Drosophila melanogaster CG2061 – LanC-like protein 3 homolog [Q9Y0Y7]

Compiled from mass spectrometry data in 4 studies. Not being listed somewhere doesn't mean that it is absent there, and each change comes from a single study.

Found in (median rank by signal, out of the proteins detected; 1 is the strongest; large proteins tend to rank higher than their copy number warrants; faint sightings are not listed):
testis; rank 1300 of 5700 (1 study)
head; rank 2900 of 5800 (2 studies, 2400 to 3500)
larva; rank 2800 of 5000 (1 study)
prepupa; rank 3400 of 6900 (1 study)